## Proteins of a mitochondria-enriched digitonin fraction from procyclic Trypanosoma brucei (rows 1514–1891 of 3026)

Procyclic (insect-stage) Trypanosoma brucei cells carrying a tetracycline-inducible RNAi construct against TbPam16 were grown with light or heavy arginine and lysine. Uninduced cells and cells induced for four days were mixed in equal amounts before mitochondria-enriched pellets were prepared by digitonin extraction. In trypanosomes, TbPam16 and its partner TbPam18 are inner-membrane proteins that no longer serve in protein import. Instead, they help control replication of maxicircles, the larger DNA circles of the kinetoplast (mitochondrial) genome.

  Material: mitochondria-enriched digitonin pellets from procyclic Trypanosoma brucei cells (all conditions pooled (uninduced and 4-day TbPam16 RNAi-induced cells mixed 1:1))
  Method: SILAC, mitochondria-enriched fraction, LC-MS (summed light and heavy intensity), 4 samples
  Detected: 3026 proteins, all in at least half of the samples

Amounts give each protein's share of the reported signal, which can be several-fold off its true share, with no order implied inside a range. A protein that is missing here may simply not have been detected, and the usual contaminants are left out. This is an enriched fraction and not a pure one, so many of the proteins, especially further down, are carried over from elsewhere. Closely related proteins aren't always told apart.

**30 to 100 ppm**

| id | protein name |
| --- | --- |
| H2F1 | REH2-associated factor 1 |
| Tb11.02.5105 | Uncharacterized protein |
| Tb11.02.5400 | cystathionine beta-synthase, putative |
| Tb11.1420 | Uncharacterized protein |
| Tb11.1810b | retrotransposon hot spot protein (RHS, pseudogene), putative |
| Tb11.v5.0584 | hypothetical protein, conserved |
| Tb11.v5.0736 | hypothetical protein, conserved |
| TB927.1.1390 | Uncharacterized protein |
| Tb927.1.1670 | ARM-like helical domain-containing protein |
| TB927.1.2730 | SET domain-containing protein |
| TB927.1.4230 | Uncharacterized protein |
| TB927.1.4500 | VTT domain-containing protein |
| Tb927.1.710 | phosphoglycerate kinase (PGKB) |
| TB927.1.840 | Transmembrane protein |
| TB927.1.990 | Enkurin domain-containing protein |
| Tb927.10.10370 | hypothetical protein, conserved |
| Tb927.10.10400 | hypothetical protein, conserved |
| Tb927.10.10720 | hypothetical protein, conserved |
| Tb927.10.11080 | paraflagellar rod protein |
| Tb927.10.11310 | intraflagellar transport protein IFT55/IFT57, putative (IFT57/55) |
| Tb927.10.11780 | hypothetical protein, conserved |
| Tb927.10.12540 | electron transfer protein, putative,ferredoxin, putative |
| Tb927.10.1260 | aspartyl-tRNA synthetase, putative |
| Tb927.10.13180 | hypothetical protein, conserved |
| Tb927.10.13660 | hypothetical protein, conserved,hypothetical protein |
| Tb927.10.14160 | aquaporin 3, putative |
| Tb927.10.14530 | proteasome regulatory non-ATPase subunit 8,26S proteasome regulatory subunit (Rpn8) |
| Tb927.10.14570 | hypothetical protein, conserved |
| Tb927.10.14990 | intraflagellar transport protein IFT80/CHE2, putative (IFT80) |
| Tb927.10.15010 | lipoic acid synthetase, mitochondrial precursor, putative |
| Tb927.10.15130 | synaptobrevin-type vesicle transport protein, putative,protein SLY2 (SEC22) |
| Tb927.10.15290 | hypothetical protein, conserved |
| Tb927.10.15390 | kinesin, putative |
| Tb927.10.15420 | hypothetical protein, conserved |
| Tb927.10.15520 | signal recognition particle protein, putative |
| Tb927.10.15530 | ABC transport system ATP-binding protein, putative |
| Tb927.10.15940 | cation transporter, putative |
| Tb927.10.1900 | DNA topoisomerase IA, putative |
| Tb927.10.2200 | hypothetical protein, conserved |
| Tb927.10.2290 | chaperone protein DNAj, putative |
| Tb927.10.2340 | hypothetical protein, conserved |
| Tb927.10.2490 | glucose-6-phosphate 1-dehydrogenase (G6PD) |
| Tb927.10.3010 | hypothetical protein, conserved |
| Tb927.10.3120 | cytochrome c oxidase assembly protein, putative |
| Tb927.10.3250 | hypothetical protein, conserved |
| Tb927.10.3350 | hypothetical protein, conserved |
| Tb927.10.3500 | RNA-binding protein, putative (RBSR4) |
| Tb927.10.3820 | hypothetical protein, conserved |
| Tb927.10.3920 | hypothetical protein, conserved |
| Tb927.10.450 | hypothetical protein, conserved |
| Tb927.10.5020 | hypothetical protein, conserved |
| Tb927.10.5260 | hypothetical protein, conserved |
| Tb927.10.5300 | eukaryotic translation initiation factor 6 (eIF-6), putative |
| Tb927.10.5640 | hypothetical protein, conserved |
| Tb927.10.5820 | predicted RanGDP binding protein |
| Tb927.10.6010 | hypothetical protein, conserved |
| Tb927.10.6310 | major vault protein, putative (MVP) |
| Tb927.10.6320 | hypothetical protein, conserved |
| Tb927.10.6350 | trypanin (trypanin) |
| Tb927.10.6360 | hypothetical protein, conserved |
| Tb927.10.7430 | GTP-binding protein, putative |
| Tb927.10.7440 |  |
| Tb927.10.7620 | mitochondrial ATP-dependent zinc metallopeptidase, putative,metallo-peptidase, Clan MA(E) Family M41 |
| Tb927.10.7730 | hypothetical protein, conserved |
| Tb927.10.8000 | hypothetical protein, conserved |
| Tb927.10.8040 | adaptin complex 1 subunit, putative,beta-adaptin, fragment (BAD1) |
| Tb927.10.9000 | hypothetical protein, conserved |
| Tb927.10.9140 | hypothetical protein, conserved |
| Tb927.10.9150 | hypothetical protein, conserved |
| Tb927.10.9280 | hypothetical protein, conserved |
| Tb927.10.9390 | hypothetical protein, conserved |
| Tb927.10.9760 | alternative oxidase |
| Tb927.11.10080 | hypothetical protein, conserved |
| Tb927.11.10200 | hypothetical protein, conserved |
| Tb927.11.10340 | phosphoglycerate mutase family member 5, putative |
| Tb927.11.10430 | hypothetical protein, conserved |
| Tb927.11.10620 | hypothetical protein, conserved |
| Tb927.11.10770 | hypothetical protein, conserved |
| Tb927.11.10800 | hypothetical protein, conserved |
| Tb927.11.10870 | 32 kDa ER-associated protein (ERAP32) |
| Tb927.11.1090 | calpain-like protein, putative,cytoskeleton assocociated protein, putative |
| Tb927.11.1110 | calpain, putative |
| Tb927.11.11120 | hypothetical protein, conserved |
| Tb927.11.11470 | hypothetical protein, conserved |
| Tb927.11.11850 | splicing factor 3B subunit 1, putative |
| Tb927.11.11900 | coatomer gamma subunit, putative,cytosolic coat protein, putative (TbCoatomerGamma) |
| Tb927.11.12160 | hypothetical protein, conserved |
| Tb927.11.13130 | membrane-bound acid phosphatase 1 precursor (MBAP1) |
| Tb927.11.13690.1 | unspecified product |
| Tb927.11.13750 | small GTPase, putative,ras-related rab-4 (RAB4) |
| Tb927.11.13890 | hypothetical protein, conserved |
| Tb927.11.1400 | hypothetical protein, conserved |
| Tb927.11.14080 | cyclin 2,G1 cyclin (CYC2) |
| Tb927.11.14210 | hypothetical protein, conserved |
| Tb927.11.1440 | hypothetical protein, conserved |
| Tb927.11.14430 | proteasome regulatory non-ATP-ase subunit |
| Tb927.11.14560 | cleavage and polyadenylation specificity factor-like protein, putative |
| Tb927.11.14570 | hypothetical protein, conserved |
| Tb927.11.14590 | hypothetical protein, conserved |
| Tb927.11.15000 | survival of motor neuron (SMN)-like protein (TbSMN) |
| Tb927.11.15020 | iron superoxide dismutase (TbSODB) |
| Tb927.11.15120 | hypothetical protein, conserved |
| Tb927.11.15140 | hypothetical protein, conserved |
| Tb927.11.15450 | hypothetical protein |
| Tb927.11.15760 | GPI transamidase subunit Tta1 (TTA1) |
| Tb927.11.15800 | hypothetical protein, conserved |
| Tb927.11.16010 | hypothetical protein, conserved |
| Tb927.11.16380 | hypothetical protein, conserved |
| Tb927.11.16750 | hypothetical protein, conserved |
| Tb927.11.1680 | vesicular-fusion protein SEC18, putative |
| Tb927.11.16830 | Rab-like 5, small G protein (RABL5) |
| Tb927.11.16930 | ABC transporter, putative (ABCB7) |
| Tb927.11.16970 | protein phosphatase 4, putative |
| Tb927.11.1960 | leucine-rich repeat protein (LRRP), putative |
| Tb927.11.2250 | hypothetical protein, conserved |
| Tb927.11.2510 | hypothetical protein, conserved |
| Tb927.11.2770 | hypothetical protein, conserved |
| Tb927.11.370 | repressor activator protein 1 (RAP1) |
| Tb927.11.3830 | hypothetical protein, conserved |
| Tb927.11.4000 | hypothetical protein, conserved |
| Tb927.11.4040 | hypothetical protein, conserved |
| Tb927.11.5140 | ubiquitin carboxyl-terminal hydrolase, putative,cysteine peptidase, Clan CA, family C12, putative |
| Tb927.11.5250 | hypothetical protein, conserved |
| Tb927.11.5400 | signal recognition particle 54 kDa (SRP54) |
| Tb927.11.5510 | dynein light chain p28, axonemal, putative |
| Tb927.11.5710 | chaperone protein DNAj, putative |
| Tb927.11.5880 | hypothetical protein, conserved |
| Tb927.11.6070 | hypothetical protein, conserved |
| Tb927.11.630 | RNA polymerase I second largest subunit (RPA135) |
| Tb927.11.6540 | hypothetical protein, conserved |
| Tb927.11.6680 | amino acid permease/transporter, putative |
| Tb927.11.6720 | hypothetical protein, conserved |
| Tb927.11.7330 | hypothetical protein, conserved |
| Tb927.11.760 | protein phosphatase 2C, putative |
| Tb927.11.7600 | hypothetical protein, conserved |
| Tb927.11.7960 | kinetoplast poly(A) polymerase 1 |
| Tb927.11.8030 | hypothetical protein, conserved |
| Tb927.11.8260 | carbonic anhydrase-like protein |
| Tb927.11.8290 | exosome complex exonuclease RRP44, putative |
| Tb927.11.8790 | target SNARE, putative |
| Tb927.11.9320 | hypothetical protein, conserved |
| Tb927.11.9440 | hypothetical protein, conserved |
| Tb927.11.9820 | hypothetical protein, conserved |
| Tb927.2.2430 | casein kinase II, alpha chain (CK2A2) |
| Tb927.2.2470 | RNA-editing complex protein,KREPA1 (KREPA1) |
| Tb927.2.2940 | hypothetical protein, conserved |
| Tb927.2.2950 | hypothetical protein, conserved |
| Tb927.2.4060 | dynein intermediate chain IC 138, putative |
| Tb927.2.5060 | GTP binding protein, putative |
| Tb927.2.5130 | hypothetical protein, conserved |
| Tb927.2.5280 | trans-sialidase, putative |
| Tb927.2.5870 | hypothetical protein, conserved |
| Tb927.2.6050 | beta prime COP protein |
| Tb927.2.6100 | hypothetical protein, conserved |
| Tb927.3.1000 | frataxin-like, mitochondrial precursor, putative |
| Tb927.3.1720 | hypothetical protein, conserved |
| Tb927.3.1760 | chaperone protein DNAj, putative |
| Tb927.3.2010 | hypothetical protein, conserved |
| Tb927.3.2130 | hypothetical protein, conserved |
| Tb927.3.2220 | hypothetical protein, conserved |
| Tb927.3.2420 | hypothetical protein, conserved |
| Tb927.3.2440 | serine/threonine-protein kinase, putative,protein kinase, putative |
| Tb927.3.2470 | pumilio RNA binding protein, putative (PUF8) |
| Tb927.3.2840 | inorganic pyrophosphatase, putative |
| Tb927.3.2960 | inosine-adenosine-guanosine-nucleosidehydrolase,IAG-nucleoside hydrolase (IAGNH) |
| Tb927.3.3030 | hypothetical protein, conserved |
| Tb927.3.3220 | RNA polymerase-associated protein CTR9, putative |
| Tb927.3.3490 | high mobility group protein, putative (TDP1) |
| Tb927.3.3510 | hypothetical protein, conserved |
| Tb927.3.3550 | hypothetical protein, conserved |
| Tb927.3.3590 | U3 small nucleolar ribonucleoprotein protein MPP10, putative |
| Tb927.3.3820 | hypothetical protein, conserved |
| Tb927.3.3940 | RNA-binding protein, putative (DRBD11) |
| Tb927.3.3950 | hypothetical protein, conserved |
| Tb927.3.4120 | hypothetical protein, conserved |
| Tb927.3.4640 | hypothetical protein, conserved |
| Tb927.3.4980 | hypothetical protein, conserved (pseudogene),hypothetical protein, conserved, frameshift |
| Tb927.3.5310 | paraflagellar rod protein |
| Tb927.3.5500 | DNA-directed RNA polymerase II subunit 3, putative,RNA polymerase subunit, putative (RPB3) |
| Tb927.3.5610 | ribosomal protein L3 mitochondrial, putative |
| Tb927.3.5630 | 3,2-trans-enoyl-CoA isomerase, mitochondrial precursor, putative |
| Tb927.3.970 | hypothetical protein, conserved |
| Tb927.4.1280 | hypothetical protein, conserved |
| Tb927.4.1510 | phospholipid-translocating ATPase, putative |
| Tb927.4.1600 | hypothetical protein, conserved |
| Tb927.4.1970 | hypothetical protein, conserved |
| Tb927.4.2260 | centrin, putative (centrin1) |
| Tb927.4.2300 | hypothetical protein, conserved |
| Tb927.4.2840 | hypothetical protein, conserved |
| Tb927.4.360 | 1,2-Dihydroxy-3-keto-5-methylthiopentene dioxygenase, putative |
| Tb927.4.3690 | hypothetical protein, conserved |
| Tb927.4.430 | proteasome beta 7 subunit |
| Tb927.4.4360 | monoglyceride lipase, putative |
| Tb927.4.730 | hypothetical protein, conserved |
| Tb927.5.1680 | hypothetical protein, conserved |
| Tb927.5.1790 | hypothetical protein, conserved |
| Tb927.5.1940 | hypothetical protein, conserved |
| Tb927.5.2650 | L-galactonolactone oxidase (GAL/ALO) |
| Tb927.5.2890 | hypothetical protein, conserved |
| Tb927.5.3230 | hypothetical protein, conserved |
| Tb927.5.3360 | 50S ribosomal protein L2, putative |
| Tb927.5.3410 | hypothetical protein, conserved |
| Tb927.5.4120 | hypothetical protein, conserved |
| Tb927.5.4350 | NUDIX hydrolase, putative |
| Tb927.5.4380 | kinetoplastid-specific phospho-protein phosphatase, putative |
| Tb927.5.4400 | hypothetical protein, conserved |
| Tb927.5.450 | NADH-ubiquinone oxidoreductase, mitochondrial, putative (NUBM) |
| Tb927.5.510 | hypothetical protein, conserved |
| Tb927.5.530 | hypothetical protein, conserved |
| Tb927.5.580 | prefoldin subunit, putative |
| Tb927.5.680 | hypothetical protein, conserved |
| Tb927.5.890 | oligosaccharyl transferase subunit, putative |
| Tb927.6.1260 | proteasome beta-1 subunit, putative (TbPSB1) |
| Tb927.6.1890 | hypothetical protein, conserved |
| Tb927.6.2210 | hypothetical protein, conserved |
| Tb927.6.2630 | hypothetical protein, conserved |
| Tb927.6.2780 | U3 small nuclear ribonucleoprotein (snRNP), putative |
| Tb927.6.3100 | hypothetical protein, conserved |
| Tb927.6.3290 | intraflagellar transport protein 20, putative (IFT20) |
| Tb927.6.3530 | hypothetical protein, conserved |
| Tb927.6.3870 | RNA-binding protein, putative (SGN1) |
| Tb927.6.3920 | hypothetical protein, conserved |
| Tb927.6.4040 | hypothetical protein, conserved |
| Tb927.6.4070 | hypothetical protein, conserved |
| Tb927.6.4080 | hypothetical protein, conserved |
| Tb927.6.4560 | hypothetical protein, conserved |
| Tb927.6.4610 | hypothetical protein, conserved |
| Tb927.6.4630 | kinetoplastid-specific phospho-protein phosphatase, putative |
| Tb927.6.4930 | hypothetical protein, conserved |
| Tb927.6.590 | hypothetical protein, conserved |
| Tb927.6.620 | hypothetical protein, conserved |
| Tb927.6.710 | dephospho-CoA kinase, putative |
| Tb927.6.980 | cysteine peptidase precursor,cysteine peptidase, Clan CA, family C1, Cathepsin L-like (CP) |
| Tb927.7.1400 | hypothetical protein, conserved |
| Tb927.7.1550 |  |
| Tb927.7.1630 | Uncharacterized protein |
| Tb927.7.2120 | hypothetical protein, conserved |
| Tb927.7.270 | ribosome biogenesis protein, putative |
| Tb927.7.2740 | hypothetical protein, conserved |
| Tb927.7.3030 | hypothetical protein, conserved |
| Tb927.7.3040 | hypothetical protein, conserved |
| Tb927.7.3120 | small nuclear ribonucleoprotein SmD1,SmD-1 like small nuclear ribonucleoprotein (Sm-D1) |
| Tb927.7.3200 | hypothetical protein, conserved |
| Tb927.7.3420 | peptidyl-prolyl cis-trans isomerase, putative (PPIase) |
| Tb927.7.3770 | hypothetical protein, conserved |
| Tb927.7.4120 | hypothetical protein, conserved |
| Tb927.7.4220 | hypothetical protein, conserved |
| Tb927.7.4310 | hypothetical protein, conserved |
| Tb927.7.4340 | hypothetical protein, conserved |
| Tb927.7.4400 | inositol polyphosphate kinase-like protein, putative |
| Tb927.7.4490 | hypothetical protein, conserved |
| Tb927.7.4620 | hypothetical protein, conserved |
| Tb927.7.4760 | hypothetical protein, conserved |
| Tb927.7.4870 | hypothetical protein, conserved |
| Tb927.7.5030 | hypothetical protein, conserved |
| Tb927.7.5050 | hypothetical protein, conserved |
| Tb927.7.5160 | deoxyuridine triphosphatase, putative,dUTP diphosphatase |
| Tb927.7.5240 | hypothetical protein, conserved |
| Tb927.7.540 | chaperone protein DNAj, putative |
| Tb927.7.5820 | Monooxygenase, putative |
| Tb927.7.5950 | protein associated with differentiation 3, putative |
| Tb927.7.6290 | kinesin, putative (TbKIF9A) |
| Tb927.7.6640 | hypothetical protein, conserved |
| Tb927.7.7240 | leucine-rich repeat protein (LRRP), putative |
| Tb927.7.7320 | hypothetical protein, conserved |
| Tb927.7.7330 | hypothetical protein, conserved |
| Tb927.7.800 | mitochondrial RNA binding complex 1 subunit (MRB800) |
| Tb927.7.820 | dynein arm light chain, axonemal, putative |
| Tb927.7.930 | zinc finger protein family member, putative (ZC3H17) |
| Tb927.8.1210 | hypothetical protein, conserved |
| Tb927.8.1500 | hypothetical protein, conserved |
| Tb927.8.1560 | hypothetical protein, conserved |
| Tb927.8.1770 | hypothetical protein, conserved |
| Tb927.8.1820 | nonspecific lipid-transfer protein, putative,sterol carrier protein, putative |
| Tb927.8.2020 | agmatinase, putative |
| Tb927.8.2080 | hypothetical protein, conserved |
| Tb927.8.2290 | hypothetical protein, conserved |
| Tb927.8.2550 | mitochondrial DNA primase (PRI1) |
| Tb927.8.2670 | hypothetical protein, conserved |
| Tb927.8.2760 | hypothetical protein, conserved |
| Tb927.8.3260 | hypothetical protein, conserved |
| Tb927.8.3960 | hypothetical protein, conserved |
| Tb927.8.4250 | hypothetical protein, conserved |
| Tb927.8.4770 | small GTP-binding protein Rab18 (TbRAB18) |
| Tb927.8.5170 | hypothetical protein, conserved |
| Tb927.8.5250 | coatomer delta subunit, putative,delta-COP, putative,delta-coat protein, putative |
| Tb927.8.5280 | hypothetical protein, conserved |
| Tb927.8.5420 | hypothetical protein, conserved |
| Tb927.8.5860 | 50S ribosomal protein L17, putative |
| Tb927.8.6070 | basal body component,ML protein (TBBC) |
| Tb927.8.620 | KREPA3,RNA-editing complex protein MP42 (KREPA3) |
| Tb927.8.6800 | hypothetical protein, conserved |
| Tb927.8.6980 | hypothetical protein, conserved |
| Tb927.8.7420 | hypothetical protein, conserved |
| Tb927.8.7490 | hypothetical protein, conserved |
| Tb927.8.7670 | amino acid transporter, putative |
| Tb927.9.10080 | phosphatidylserine decarboxylase, putative |
| Tb927.9.10160 | hypothetical protein, conserved |
| Tb927.9.10520 | hypothetical protein, conserved |
| Tb927.9.10570 | predicted zinc finger protein |
| Tb927.9.10630 | hypothetical protein, conserved |
| Tb927.9.11030 | protein kinase A catalytic subunit isoform 2,protein kinase A catalytic subunit (PKAC2) |
| Tb927.9.11280 | unspecified product |
| Tb927.9.11310 | unspecified product |
| Tb927.9.11510 | hypothetical protein, conserved |
| Tb927.9.11720 | Iron-sulfur cluster assembly protein |
| Tb927.9.11840 | hypothetical protein, conserved |
| Tb927.9.11900 | acyl transferase-like protein |
| Tb927.9.11910 | hypothetical protein, conserved |
| Tb927.9.12990 | hypothetical protein, conserved |
| Tb927.9.13030 | QA-SNARE protein putative |
| Tb927.9.13330 | hypothetical protein, conserved |
| Tb927.9.1350 | hypothetical protein, conserved |
| Tb927.9.13580 | hypothetical protein, conserved |
| Tb927.9.14050 | hypothetical protein, conserved |
| Tb927.9.1410 | hypothetical protein, conserved |
| Tb927.9.15270 | hypothetical protein, conserved |
| Tb927.9.1850 | 60S ribosomal protein L35, putative |
| Tb927.9.1980 | hypothetical protein, conserved |
| Tb927.9.2590 | hypothetical protein, conserved |
| Tb927.9.3370 | thioredoxin (trx) |
| Tb927.9.3440 | cyclophilin type peptidyl-prolyl cis-trans isomerase, putative |
| Tb927.9.3770 | hypothetical protein, conserved |
| Tb927.9.5280 | unspecified product |
| Tb927.9.5490 | cation transporter, putative |
| Tb927.9.7150 | RNA pseudouridylate synthase protein, putative |
| Tb927.9.7170 | hypothetical protein, conserved |
| Tb927.9.7770 | spermidine synthase (SpSyn) |
| Tb927.9.7980 | hypothetical protein, conserved |
| Tb927.9.8180 | hypothetical protein, conserved |
| Tb927.9.8190 | hypothetical protein, conserved |
| Tb927.9.8210 | Peptide deformylase 2 |
| Tb927.9.9420 | hypothetical protein, conserved |
| Tb927.9.9450 | zinc finger protein family member, putative (ZC3H28) |
| ZCH321 | RNA-binding protein ZCH321 |

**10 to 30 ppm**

| gene or accession | name |
| --- | --- |
| TB927.1.880 | Midasin |
| Tb927.10.12050 | hypothetical protein, conserved |
| Tb927.10.12630 | hypothetical protein, conserved |
| Tb927.10.14320 | hypothetical protein, conserved |
| Tb927.10.1720 | ATP-dependent DEAD/H RNA helicase, putative |
| Tb927.10.3330 | hypothetical protein, conserved |
| Tb927.10.3790 | hypothetical protein, conserved |
| Tb927.10.6780 | vacuolar protein sorting-associated protein 45, putative (VPS45) |
| Tb927.10.7920 | hypothetical protein, conserved |
| Tb927.11.15210 | hypothetical protein, conserved |
| Tb927.11.2120 | hypothetical protein, conserved |
| Tb927.11.2140 | hypothetical protein, conserved |
| Tb927.11.3070 | hypothetical protein, conserved |
| Tb927.11.6150 | hypothetical protein, conserved |
| Tb927.11.7140 | cell cycle sequence binding phosphoprotein (RBP45), putative |
| Tb927.11.7310 | RNA binding protein, putative |
| Tb927.11.9100 | hypothetical protein, conserved |
| Tb927.11.9930 | NADH-ubiquinone oxidoreductase complex I subunit, putative |
| Tb927.2.100 | retrotransposon hot spot protein 1 (RHS1), putative |
| Tb927.3.1100 | hypothetical protein, conserved |
| Tb927.3.1710 | hypothetical protein, conserved |
| Tb927.3.3140 | hypothetical protein, conserved |
| Tb927.4.3560 | protein phoshatase 1, putative |
| Tb927.5.2280 | acetyltransferase, putative |
| Tb927.5.4060 | hypothetical protein, conserved |
| Tb927.5.760 | cell cycle sequence binding phosphoprotein (RBP33), putative |
| Tb927.6.2190 | hypothetical protein, conserved |
| Tb927.6.2740 | pyridoxal kinase (pdxK) |
| Tb927.6.3420 | hypothetical protein, conserved |
| Tb927.7.1600 | C-1-tetrahydrofolate synthase, cytoplasmic, putative |
| Tb927.7.2590 | prefoldin, putative |
| Tb927.7.3060 | hypothetical protein, conserved |
| Tb927.7.6350 | NADH-ubiquinone oxidoreductase, mitochondrial, putative |
| Tb927.7.760 | hypothetical protein, conserved |
| Tb927.8.1240 | electron transfer flavoprotein-ubiquinone oxidoreductase, putative |
| Tb927.8.3270 | hypothetical protein |
| Tb927.8.6920 | hypothetical protein, conserved |
| Tb927.8.7730 | dihydroceramide synthase, putative |
| Tb927.9.12120 | unspecified product |
| Tb927.9.2110 | hypothetical protein, conserved |
| Tb927.9.3640 | hypothetical protein, conserved |
| Tb927.9.7260 | hypothetical protein, conserved |
| Tb927.9.7670 | hypothetical protein, conserved |